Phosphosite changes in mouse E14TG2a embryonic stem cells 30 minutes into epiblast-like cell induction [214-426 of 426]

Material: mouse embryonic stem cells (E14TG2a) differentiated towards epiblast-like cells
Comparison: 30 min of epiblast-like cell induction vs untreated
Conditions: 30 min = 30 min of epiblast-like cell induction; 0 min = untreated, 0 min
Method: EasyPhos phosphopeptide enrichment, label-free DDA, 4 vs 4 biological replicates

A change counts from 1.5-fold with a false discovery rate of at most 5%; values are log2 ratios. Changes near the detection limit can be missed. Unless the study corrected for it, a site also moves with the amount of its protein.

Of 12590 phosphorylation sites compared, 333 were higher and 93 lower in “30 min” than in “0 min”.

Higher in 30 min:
symbol	site	protein_id	log2_ratio	replicates_agreeing
Clasp2	S461	Q8BRT1	+2.9	4/4
Arhgef18	T1389	Q6P9R4	+2.9	4/4
Rhbdf2	S293	Q80WQ6	+2.9	4/4
Plekhg3	S1155 and/or S1158	Q4VAC9	+2.9	4/4
Dsp	S2619	E9Q557	+2.8	4/4
Dsp	S2620	E9Q557	+2.8	4/4
Lmtk2	S611	Q3TYD6	+2.8	4/4
Arhgef7	S673	Q9ES28	+2.8	4/4
Lmtk2	S615	Q3TYD6	+2.8	4/4
Stmn1	S25	P54227	+2.8	4/4
Numb	S244	Q9QZS3	+2.8	2/2
Cttnbp2nl	S567	Q99LJ0	+2.8	4/4
Ttc39b	S27	Q8BYY4	+2.8	4/4
Nup98	S1037	Q6PFD9	+2.7	4/4
Ppp1r12a	S477	Q9DBR7	+2.7	4/4
Pom121	S349	Q8K3Z9	+2.7	4/4
Cdc42ep4	S136	Q9JM96	+2.7	4/4
Hspb1	S13	P14602	+2.7	4/4
Aff4	S831	Q9ESC8	+2.7	4/4
Sae1	S189	Q9R1T2	+2.6	4/4
Ccdc6	S237	D3YZP9	+2.6	4/4
Ctdspl2	S28	Q8BG15	+2.6	4/4
Rad23b	S160	P54728	+2.6	4/4
Plekha7	S628	Q3UIL6	+2.6	4/4
Tjp2	S1133	Q9Z0U1	+2.6	4/4
Fhod1	T499	Q6P9Q4	+2.5	4/4
Cttnbp2nl	S556	Q99LJ0	+2.5	4/4
Ccdc6	S233	D3YZP9	+2.5	4/4
Pard3	S692	Q99NH2	+2.5	4/4
Esrrb	S202	Q61539	+2.5	4/4
Pcm1	S384	Q9R0L6	+2.5	4/4
Dennd2b	S42	Q924W7	+2.5	4/4
Dennd2b	S48	Q924W7	+2.5	4/4
Stmn1	S16	P54227	+2.5	4/4
Mphosph8	S400	Q3TYA6	+2.4	4/4
Fam8a1	S31	Q3URQ4	+2.4	4/4
Ahdc1	S1498	Q6PAL7	+2.4	4/4
Ahdc1	T1502	Q6PAL7	+2.4	4/4
Top2b	S1563	Q64511	+2.4	4/4
Iqsec1	S223	Q8R0S2	+2.4	2/2
Chek1	S280	O35280	+2.4	4/4
Washc2	S832	Q6PGL7	+2.4	4/4
Dcp1a	S335 and/or S339	Q91YD3	+2.4	4/4
Q922M7	S193	Q922M7	+2.4	4/4
Ccdc43	T137	Q9CR29	+2.3	4/4
U2af1	S61	Q9D883	+2.3	4/4
Nup153	S335	E9Q3G8	+2.3	4/4
Eif4b	S425	Q8BGD9	+2.3	4/4
Rnf20	S525	Q5DTM8	+2.3	4/4
Ect2	S5	Q07139	+2.3	4/4
Trim33	S1134	Q99PP7	+2.3	4/4
Rps6ka6	S392	Q7TPS0	+2.3	4/4
Dmtn	S22	Q9WV69	+2.3	4/4
Nup188	S1727	Q6ZQH8	+2.3	4/4
Foxk1	S427	P42128	+2.3	4/4
Gemin5	S1410	Q8BX17	+2.3	4/4
Tgif1	T235 and/or T239	P70284	+2.3	4/4
Eif4enif1	S344	Q9EST3	+2.3	3/3
Parg	S293	O88622	+2.3	4/4
Ajuba	S239	Q91XC0	+2.2	4/4
Kit	S748	P05532	+2.2	3/3
Phf6	S138	Q9D4J7	+2.2	4/4
Dock5	S1832	B2RY04	+2.2	4/4
Pdxdc1	T691	Q99K01	+2.2	4/4
Ajuba	S129	Q91XC0	+2.2	3/3
Dock5	S1788	B2RY04	+2.2	4/4
Plekha7	S601	Q3UIL6	+2.2	4/4
Slc12a6	S1032	Q924N4	+2.2	4/4
Afdn	S1211	Q9QZQ1	+2.2	4/4
Nhsl3	S560	A2A7S8	+2.2	4/4
Map1b	S1793	P14873	+2.2	4/4
Zfc3h1	S356	B2RT41	+2.2	3/3
Rexo1	S514	Q7TT28	+2.2	4/4
Ect2	S9	Q07139	+2.2	4/4
Afdn	S1199	Q9QZQ1	+2.2	3/3
Acaca	S29	Q5SWU9	+2.2	4/4
Pdxdc1	T687	Q99K01	+2.2	4/4
Gapvd1	S746	Q6PAR5	+2.1	4/4
Hdgfl2	S450	Q3UMU9	+2.1	4/4
Ahctf1	S1931	Q8CJF7	+2.1	2/2
Cmtr1	S30	Q9DBC3	+2.1	4/4
Foxk2	S385	Q3UCQ1	+2.1	3/3
Fam193a	S974	M0QWZ1	+2.1	4/4
Ncbp1	S22	Q3UYV9	+2.1	4/4
Pkp4	S509	Q68FH0	+2.1	4/4
Mast4	S259	Q811L6	+2.1	4/4
Polr2a	S1833	P08775	+2.1	4/4
Bcl9l	S951	Q67FY2	+2.1	4/4
Tfe3	S557	Q64092	+2.1	4/4
Fam193a	S969	M0QWZ1	+2.1	4/4
Gtse1	S257	Q8R080	+2.0	4/4
Tns1	S1070	E9Q0S6	+2.0	4/4
Rnf2	S41	Q9CQJ4	+2.0	4/4
Osbpl8	S328	B9EJ86	+2.0	4/4
Thrap3	S238	Q569Z6	+2.0	4/4
Dock5	T1793	B2RY04	+2.0	4/4
Rai14	S318	Q9EP71	+2.0	4/4
Tgif2	S153	Q8C0Y1	+2.0	4/4
Ppp1r12c	S411	Q3UMT1	+2.0	4/4
Gapvd1	T762	Q6PAR5	+2.0	4/4
Slc12a6	S1029	Q924N4	+2.0	4/4
Zyx	S336	Q62523	+2.0	4/4
Ncapd2	S1323	Q8K2Z4	+2.0	4/4
Rapgef6	S1094	Q5NCJ0	+2.0	4/4
Ska3	S154	Q8C263	+2.0	4/4
Arhgap21	T1902 and/or S1906	Q6DFV3	+2.0	4/4
Ssbp3	T360	Q9D032	+2.0	4/4
Eif4b	S422	Q8BGD9	+2.0	4/4
Add1	T614	Q9QYC0	+2.0	4/4
Hnrnpc	S115	Q9Z204	+2.0	4/4
Mtss1	S320	Q8R1S4	+2.0	4/4
Fam193a	S958	M0QWZ1	+2.0	4/4
Nup188	S1719	Q6ZQH8	+2.0	4/4
Rfc1	S244	P35601	+1.9	4/4
Q922M7	S189	Q922M7	+1.9	4/4
Prrc2c	S102	Q3TLH4	+1.9	4/4
Ei24	S326	Q61070	+1.9	4/4
Afdn	S1201	Q9QZQ1	+1.9	4/4
Traf7	S10	Q922B6	+1.9	4/4
Hspa4	T540	Q61316	+1.9	4/4
Tfe3	S553	Q64092	+1.9	4/4
Synrg	S998	Q5SV85	+1.9	4/4
Osbpl8	S331	B9EJ86	+1.9	4/4
Phactr4	S145	Q501J7	+1.9	4/4
Styxl2	S429	Q148W8	+1.9	4/4
Fam8a1	S45	Q3URQ4	+1.8	4/4
Znf687	S374	Q9D2D7	+1.8	4/4
Gtse1	S73	Q8R080	+1.8	4/4
Ei24	S330	Q61070	+1.8	4/4
Caprin2	S638	Q05A80	+1.8	4/4
Rnf113a1	S6	Q8R3P8	+1.8	4/4
Rnf34	S258	Q99KR6	+1.8	3/3
Nek1	S964	P51954	+1.8	4/4
Cast	S324	P51125	+1.8	4/4
Dmd	S3483	P11531	+1.8	4/4
Tfeb	S465	Q9R210	+1.8	4/4
Gga3	S559	Q8BMI3	+1.8	4/4
Matr3	S188	Q8K310	+1.7	4/4
Map1b	S1789	P14873	+1.7	4/4
Phactr4	S148	Q501J7	+1.7	4/4
Slc12a7	S38	Q9WVL3	+1.7	3/3
Bcl9	S906 and/or S916	Q9D219	+1.7	4/4
Hdgf	S107	P51859	+1.7	4/4
Cep55	S423	Q8BT07	+1.7	4/4
Gtse1	S68	Q8R080	+1.7	4/4
Nup133	S40	Q8R0G9	+1.7	4/4
Bard1	S368	O70445	+1.7	4/4
Pkn2	S582	Q8BWW9	+1.7	4/4
Cep55	S426	Q8BT07	+1.6	4/4
Tcof1	S767	O08784	+1.6	4/4
Tcof1	S765	O08784	+1.6	4/4
Plekhm1	S436	Q7TSI1	+1.6	4/4
Git1	S605	Q68FF6	+1.6	4/4
Zmym2	S837	Q9CU65	+1.6	4/4
Snx2	S97	Q9CWK8	+1.6	4/4
Dync1li1	S510	Q8R1Q8	+1.6	4/4
Epb4.1l1	S544	A2AUK5	+1.6	4/4
Camsap1	S1135	A2AHC3	+1.6	4/4
Ahctf1	T1210	Q8CJF7	+1.6	4/4
Zc3hc1	S68	Q80YV2	+1.5	4/4
Atg2b	S1741	Q80XK6	+1.5	4/4
Atg2b	S240	Q80XK6	+1.5	4/4
Snx2	T104	Q9CWK8	+1.5	4/4
Tbc1d15	S662	Q9CXF4	+1.5	4/4
Lin52	S48	Q8CD94	+1.4	4/4
Sgta	S307	Q8BJU0	+1.4	4/4
Camsap3	S555	Q80VC9	+1.4	4/4
Ddx20	S569	Q9JJY4	+1.4	4/4
Lrch4	S21	Q921G6	+1.4	4/4
Pikfyve	S23	Q9Z1T6	+1.4	4/4
Mybbp1a	T14	Q7TPV4	+1.4	4/4
Git1	S601	Q68FF6	+1.4	4/4
Wiz	S1045	O88286	+1.4	4/4
Cobl	T522	Q5NBX1	+1.3	4/4
Nhsl3	S159	A2A7S8	+1.3	4/4
Pcm1	S1959	Q9R0L6	+1.3	4/4
Nup98	T670	Q6PFD9	+1.3	4/4
Huwe1	T3930	Q7TMY8	+1.2	4/4
Srcap	T583	A0A087WNL7	+1.2	4/4
Snx2	T101	Q9CWK8	+1.2	4/4
Huwe1	T3927	Q7TMY8	+1.2	4/4
Huwe1	S3922	Q7TMY8	+1.2	4/4
Nrbp1	T431	Q99J45	+1.2	4/4

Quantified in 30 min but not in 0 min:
gene	residue	accession	replicates_detected
Prkd2	S198	Q8BZ03	4/4
Mdm2	S163	P23804	4/4
Akap10	S278	O88845	4/4
Raf1	S296	Q99N57	4/4
Zfc3h1	S506	B2RT41	4/4
Hps1	S282	O08983	4/4
Plcb4	S889	Q91UZ1	4/4
Lmnb2	T421	P21619	4/4

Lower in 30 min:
gene	residue	protein_id	log2_ratio	replicates_agreeing
Gprasp1	S629	Q5U4C1	-1.8	4/4
G3bp1	T268	P97855	-1.8	4/4
Dlg5	S1222	E9Q9R9	-1.8	4/4
Pcm1	S119	Q9R0L6	-1.8	4/4
Nhsl3	T183	A2A7S8	-1.7	4/4
Kazn	S350	Q69ZS8	-1.7	3/3
Rab11fip1	S344	Q9D620	-1.7	4/4
Cap1	S309	P40124	-1.7	4/4
Kank2	T14	Q8BX02	-1.6	4/4
Pcm1	S116	Q9R0L6	-1.6	4/4
Atxn3	S273	Q9CVD2	-1.6	4/4
Mast2	S1269	E9Q1Q1	-1.6	4/4
Dis3l2	S31	Q8CI75	-1.4	4/4
Clasrp	S541	Q8CFC7	-1.4	4/4
Kazn	S356	Q69ZS8	-1.4	4/4
Cyld	S414 and/or S418	Q80TQ2	-1.4	4/4
Kat6b	S1140	Q8BRB7	-1.3	4/4
Mlf2	S237	Q99KX1	-1.3	4/4
Ptpn14	S578	Q62130	-1.3	4/4
Ddx20	S496	Q9JJY4	-1.3	4/4
Fam76b	T215	Q80XP8	-1.2	4/4
Add3	S681	Q9QYB5	-1.2	4/4